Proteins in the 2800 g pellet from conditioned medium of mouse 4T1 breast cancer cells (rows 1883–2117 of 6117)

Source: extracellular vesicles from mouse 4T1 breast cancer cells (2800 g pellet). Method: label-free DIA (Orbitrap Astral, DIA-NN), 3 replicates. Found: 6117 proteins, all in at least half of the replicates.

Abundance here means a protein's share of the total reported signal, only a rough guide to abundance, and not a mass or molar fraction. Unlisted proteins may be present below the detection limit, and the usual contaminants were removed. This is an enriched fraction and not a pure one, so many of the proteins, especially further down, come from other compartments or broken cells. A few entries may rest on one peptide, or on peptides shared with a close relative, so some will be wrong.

symbol,accession,amount (ppm),found_in,annotated_in
Il6st,Q00560,57,3/3,cell membrane
Ppp1r7,Q3UM45,57,3/3,nucleus
Oxsr1,Q6P9R2,57,3/3,cytoplasm
Pgm2,Q7TSV4,57,3/3,cytoplasm and cytosol
Snrpa1,P57784,57,3/3,nucleus
Mff,Q6PCP5,56,3/3,mitochondrion and peroxisome
Ykt6,Q9CQW1,56,3/3,cytoplasm and cytosol
Dcaf8,Q8N7N5,56,3/3,nucleus and cytoplasm
Ppp6c,Q9CQR6,56,3/3,mitochondrion and cytoplasm
Brk1,Q91VR8,56,3/3,cytoplasm and cytoskeleton
Stxbp2,Q64324,56,3/3,
Rigi,Q6Q899,56,3/3,cytoplasm and cell projection
Gga1,Q8R0H9,56,3/3,Golgi and endosome membrane
Khsrp,Q3U0V1,56,3/3,nucleus and cytoplasm
Arg1,Q61176,56,3/3,cytoplasm and cytoplasmic granule
Ddx39b,Q9Z1N5,56,3/3,nucleus and cytoplasm
Bag2,Q91YN9,56,3/3,
Arl3,Q9WUL7,56,3/3,Golgi and cytoplasm
Extl2,Q9ES89,56,3/3,endoplasmic reticulum
Ubqln2,Q9QZM0,56,3/3,cytoplasm and nucleus
Wasl,Q91YD9,56,3/3,cytoplasm and cytoskeleton
Pcolce2,Q8R4W6,55,3/3,secreted
Mboat7,Q8CHK3,55,3/3,endoplasmic reticulum
Mpst,Q99J99,55,3/3,cytoplasm and mitochondrion
Me1,P06801,55,3/3,cytoplasm
Uqcc1,Q9CWU6,55,3/3,mitochondrion and cytoplasmic vesicle
Exoc4,O35382,55,3/3,midbody and midbody ring
Dctn4,Q8CBY8,55,3/3,cytoplasm and cytoskeleton
Asah2,Q9JHE3,55,3/3,cell membrane and membrane raft
Xpo7,Q9EPK7,55,3/3,cytoplasm and nucleus
Csnk1d,Q9DC28,55,3/3,cytoplasm and nucleus
Snrpe,P62305,55,3/3,cytoplasm and cytosol
Plin3,Q9DBG5,55,3/3,lipid droplet and endosome membrane
Cul5,Q9D5V5,55,3/3,nucleus
Atp13a1,Q9EPE9,55,3/3,endoplasmic reticulum
D2hgdh,Q8CIM3,55,3/3,mitochondrion
Coq3,Q8BMS4,55,3/3,mitochondrion
Polr2a,P08775,55,3/3,nucleus and cytoplasm
Ptdss2,Q9Z1X2,55,3/3,endoplasmic reticulum and membrane
Ddx3x,Q62167,55,3/3,cell membrane and nucleus
Mrps30,Q9D0G0,55,3/3,mitochondrion
Psmb9,O35522,55,3/3,cytoplasm and nucleus
Sms,P97355,54,3/3,
Nasp,Q99MD9,54,3/3,cytoplasm and nucleus
Fzd2,Q9JIP6,54,3/3,membrane and cell membrane
Col7a1,Q63870,54,3/3,secreted and extracellular space
Qtrt1,Q9JMA2,54,3/3,cytoplasm and mitochondrion
Mrpl27,Q99N92,54,3/3,mitochondrion
Cope,O89079,54,3/3,cytoplasm and Golgi
Apobr,Q8VBT6,54,3/3,cell membrane
Ampd3,O08739,54,3/3,
Notch2,O35516,54,3/3,cell membrane and nucleus
Edc4,Q3UJB9,54,3/3,cytoplasm and p-body
Txndc9,Q9CQ79,54,3/3,cytoplasm and nucleus
Nudcd1,Q6PIP5,54,3/3,cytoplasm and nucleus
Thoc2,B1AZI6,54,3/3,nucleus and cytoplasm
Mrpl28,Q9D1B9,54,3/3,mitochondrion
Degs1,O09005,54,3/3,mitochondrion and endoplasmic reticulum
Ssrp1,Q08943,54,3/3,nucleus and chromosome
Abhd17b,Q7M759,54,3/3,cell membrane and recycling endosome membrane
Nop2,Q922K7,54,3/3,nucleus and nucleolus
Ube2d3,P61079,54,3/3,cell membrane and endosome membrane
Hgs,Q99LI8,53,3/3,cytoplasm and early endosome membrane
Itm2c,Q91VK4,53,3/3,lysosome and cell membrane
Dnajc8,Q6NZB0,53,3/3,nucleus
Ccdc51,Q3URS9,53,3/3,mitochondrion
Phf5a,P83870,53,3/3,nucleus
Strn3,Q9ERG2,53,3/3,cytoplasm and membrane
Trnt1,Q8K1J6,53,3/3,mitochondrion and cytoplasm
Nfu1,Q9QZ23,53,3/3,mitochondrion and cytoplasm
Atp4a,Q64436,53,2/3,apical cell membrane
Nipal2,Q91WC7,53,3/3,membrane
Mrpl24,Q9CQ06,53,3/3,mitochondrion
Lpgat1,Q91YX5,53,3/3,endoplasmic reticulum
Slc39a6,Q8C145,53,3/3,cell membrane and cell projection
Galnt12,Q8BGT9,53,3/3,Golgi
Cavin1,O54724,53,3/3,membrane and caveola
Rmnd1,Q8CI78,53,3/3,mitochondrion
Vkorc1,Q9CRC0,53,3/3,endoplasmic reticulum
Wdr26,Q8C6G8,53,3/3,cytoplasm and nucleus
Poldip2,Q91VA6,53,3/3,mitochondrion and nucleus
Gphn,Q8BUV3,53,3/3,postsynaptic cell membrane and cell membrane
Fxn,O35943,53,3/3,mitochondrion and cytoplasm
Slc4a7,Q8BTY2,52,3/3,basolateral cell membrane and apical cell membrane
Hddc2,Q3SXD3,52,3/3,
Nudt5,Q9JKX6,52,3/3,nucleus
mt-Co3,P00416,52,3/3,mitochondrion
Actr10,Q9QZB7,52,3/3,cytoplasm and cytoskeleton
Slc25a44,Q8BGF9,52,3/3,mitochondrion
Rab3d,P35276,52,3/3,cell membrane
Ube4a,E9Q735,52,3/3,cytoplasm
Meak7,Q8K0P3,52,3/3,membrane and cytoplasm
Dhrs4,Q99LB2,52,3/3,peroxisome
Mrpl50,Q8VDT9,52,3/3,mitochondrion
Tubb2a,Q7TMM9,52,3/3,cytoplasm and cytoskeleton
Atp6ap2,Q9CYN9,52,3/3,endoplasmic reticulum and lysosome
Dsp,E9Q557,52,3/3,cell junction and desmosome
Dcun1d1,Q9QZ73,52,3/3,nucleus and cytoplasm
Ddah1,Q9CWS0,52,3/3,
Dhrs9,Q58NB6,52,3/3,microsome membrane and endoplasmic reticulum
Coro1b,Q9WUM3,52,3/3,cytoplasm and cytoskeleton
Mrps27,Q8BK72,52,3/3,cytoplasm and mitochondrion
Gmds,Q8K0C9,52,3/3,
Pus7,Q91VU7,51,3/3,nucleus
Psmb10,O35955,51,3/3,cytoplasm and nucleus
Rcn2,Q8BP92,51,3/3,endoplasmic reticulum
Serinc3,Q9QZI9,51,3/3,cell membrane and Golgi
Syne2,Q6ZWQ0,51,3/3,nucleus and sarcoplasmic reticulum membrane
Ppp4c,P97470,51,3/3,cytoplasm and nucleus
Rabggtb,P53612,51,3/3,
Ndufaf3,Q9JKL4,51,3/3,nucleus and mitochondrion
Myo7a,P97479,51,3/3,cytoplasm and cell cortex
Vps9d1,Q8C190,51,2/3,
Tomm34,Q9CYG7,51,3/3,cytoplasm and mitochondrion
Psmc6,P62334,50,3/3,cytoplasm and nucleus
Rab25,Q9WTL2,50,3/3,cell membrane and cell projection
Trappc3,O55013,50,3/3,Golgi and endoplasmic reticulum
Myo1e,E9Q634,50,3/3,cytoplasm and cell junction
Hnrnpf,Q9Z2X1,50,3/3,nucleus and nucleoplasm
Igbp1,Q61249,50,3/3,cytoplasm
Hp1bp3,Q3TEA8,50,3/3,nucleus and chromosome
Cdc42bpb,Q7TT50,50,3/3,cytoplasm and cell membrane
Ubl4a,P21126,50,3/3,cytoplasm and cytosol
Lsm6,P62313,50,3/3,cytoplasm and nucleus
Oxa1l,Q8BGA9,50,3/3,mitochondrion
Aldh1a1,P24549,50,3/3,cytoplasm and cytosol
Utp15,Q8C7V3,50,3/3,nucleus and nucleolus
Pla2g15,Q8VEB4,50,3/3,secreted and lysosome
Xrn1,P97789,50,3/3,cytoplasm
Ccdc127,Q3TC33,50,3/3,
Ubr4,A2AN08,50,3/3,cytoplasm and cytoskeleton
Sema4c,Q64151,50,3/3,postsynaptic density membrane and cytoplasmic vesicle
Tax1bp3,Q9DBG9,50,3/3,cytoplasm and nucleus
Fen1,P39749,50,3/3,nucleus and nucleolus
Glce,Q9EPS3,50,3/3,Golgi
Mycbp,Q9EQS3,50,3/3,cytoplasm and nucleus
Mrps26,Q80ZS3,49,3/3,mitochondrion
Wfdc2,Q9DAU7,49,3/3,secreted
Arg2,O08691,49,3/3,mitochondrion
Cog8,Q9JJA2,49,3/3,Golgi
Adam15,O88839,49,3/3,endomembrane system and cell junction
Srp9,P49962,49,3/3,cytoplasm
Epdr1,Q99M71,49,3/3,lysosome and secreted
Arfgap3,Q9D8S3,49,3/3,cytoplasm and Golgi
Ppp5c,Q60676,49,3/3,nucleus and cytoplasm
Bnip1,Q6QD59,49,3/3,endoplasmic reticulum and mitochondrion
Enpp1,P06802,49,3/3,cell membrane and basolateral cell membrane
Nhlrc3,Q8CCH2,49,3/3,
Hsd3b7,Q9EQC1,49,3/3,endoplasmic reticulum
Sirpa,P97797,49,3/3,membrane
Sppl2a,Q9JJF9,49,3/3,late endosome membrane and lysosome
Tubgcp4,Q9D4F8,49,3/3,cytoplasm and cytoskeleton
Coq7,P97478,49,3/3,mitochondrion
Pycr3,Q9DCC4,49,3/3,cytoplasm
Top2a,Q01320,49,3/3,cytoplasm and nucleus
B4gat1,Q8BWP8,49,3/3,Golgi
Shcbp1,Q9Z179,49,3/3,midbody and cytoplasm
Mtpap,Q9D0D3,49,3/3,cytoplasm and mitochondrion
Sntb2,Q61235,49,3/3,membrane and cytoplasmic vesicle
Fam20b,Q8VCS3,49,3/3,Golgi
Qsox2,Q3TMX7,49,3/3,membrane
Apex1,P28352,48,3/3,nucleus and nucleolus
Eif3g,Q9Z1D1,48,3/3,cytoplasm and nucleus
Ptcd3,Q14C51,48,3/3,mitochondrion
Aldh16a1,Q571I9,48,3/3,
Nop58,Q6DFW4,48,3/3,nucleus and nucleolus
Gfpt1,P47856,48,3/3,
H3c2,P84228,48,3/3,nucleus and chromosome
Eml4,Q3UMY5,48,3/3,cytoplasm and cytoskeleton
Dpy19l1,A6X919,48,3/3,endoplasmic reticulum
Rraga,Q80X95,48,3/3,cytoplasm and nucleus
Nit2,Q9JHW2,48,3/3,cytoplasm
Polr2c,P97760,48,3/3,nucleus
Rrs1,Q9CYH6,48,3/3,nucleus and nucleolus
Myo6,Q64331,48,3/3,Golgi and nucleus
Mrpl41,Q9CQN7,48,3/3,mitochondrion
Slc25a40,Q8BGP6,48,3/3,mitochondrion
Faf2,Q3TDN2,48,3/3,cytoplasm and lipid droplet
Ap1m1,P35585,48,3/3,Golgi and cytoplasmic vesicle
Mrpl37,Q921S7,48,3/3,mitochondrion
Hibch,Q8QZS1,48,3/3,mitochondrion
Mrpl17,Q9D8P4,48,3/3,mitochondrion
Hmgcl,P38060,47,3/3,mitochondrion and peroxisome
Postn,Q62009,47,3/3,Golgi and secreted
Pard6b,Q9JK83,47,3/3,cytoplasm and cell membrane
Babam2,Q8K3W0,47,3/3,cytoplasm and nucleus
Dhcr24,Q8VCH6,47,3/3,endoplasmic reticulum and Golgi
Uba3,Q8C878,47,3/3,
Cluh,Q5SW19,47,3/3,cytoplasm and cytoplasmic granule
Yes1,Q04736,47,3/3,cell membrane and cytoplasm
Eny2,Q9JIX0,47,3/3,nucleus and nucleoplasm
Ccdc167,Q9D162,47,3/3,membrane
Tspan4,Q9DCK3,47,3/3,membrane
Zpr1,Q62384,47,3/3,nucleus and cytoplasm
Lars2,Q8VDC0,47,3/3,mitochondrion
Gss,P51855,47,3/3,
Hnrnpdl,Q9Z130,47,3/3,nucleus and cytoplasm
Smpd2,O70572,47,3/3,cell membrane
Tubgcp3,P58854,47,3/3,cytoplasm and cytoskeleton
B3gnt3,Q5JCS9,47,3/3,Golgi
Cux1,P70403,47,3/3,Golgi
Ubac1,Q8VDI7,47,3/3,cytoplasm
Sec13,Q9D1M0,47,3/3,cytoplasmic vesicle and copii-coated vesicle membrane
Steap2,Q8BWB6,47,3/3,cell membrane and endosome membrane
Eipr1,Q8K0G5,47,3/3,Golgi
Cnot1,Q6ZQ08,47,3/3,cytoplasm and p-body
B3GNT2,Q9Z222,47,3/3,Golgi
Dap3,Q9ER88,47,3/3,mitochondrion
Gcdh,Q60759,46,3/3,mitochondrion
Dpagt1,P42867,46,3/3,endoplasmic reticulum
Derl2,Q8BNI4,46,3/3,endoplasmic reticulum
Tsnax,Q9QZE7,46,3/3,cytoplasm and perinuclear region
Acad10,Q8K370,46,3/3,
Crat,P47934,46,3/3,endoplasmic reticulum and peroxisome
Nrbp1,Q99J45,46,3/3,cytoplasm and cell cortex
Rhbdf2,Q80WQ6,46,3/3,endoplasmic reticulum
Uxs1,Q91XL3,46,3/3,Golgi
Gpr108,Q91WD0,46,3/3,Golgi
Aco1,P28271,46,3/3,cytoplasm and cytosol
Arl8a,Q8VEH3,46,3/3,late endosome membrane and lysosome
Mrpl4,Q9DCU6,46,3/3,mitochondrion
Dock7,Q8R1A4,46,3/3,cell projection and axon
Sh3gl1,Q62419,46,3/3,cytoplasm and early endosome membrane
Ube3a,O08759,46,3/3,cytoplasm and nucleus
Farp1,F8VPU2,46,3/3,cell membrane and synapse
Top1,Q04750,46,3/3,nucleus and nucleolus
Nup35,Q8R4R6,46,3/3,nucleus and nuclear pore complex
Sft2d2,Q8VD57,45,3/3,membrane
Tmem97,Q8VD00,45,3/3,rough endoplasmic reticulum membrane and nucleus
Pi4k2b,Q8CBQ5,45,3/3,cytoplasm and cytosol
Cfap20,Q8BTU1,45,3/3,nucleus and cytoplasm
Carhsp1,Q9CR86,45,3/3,cytoplasm and p-body
Tpr,F6ZDS4,45,3/3,nucleus and nuclear pore complex
Ltbp3,Q61810,45,3/3,secreted and extracellular space
Atp6v1d,P57746,45,3/3,membrane and cytoplasmic vesicle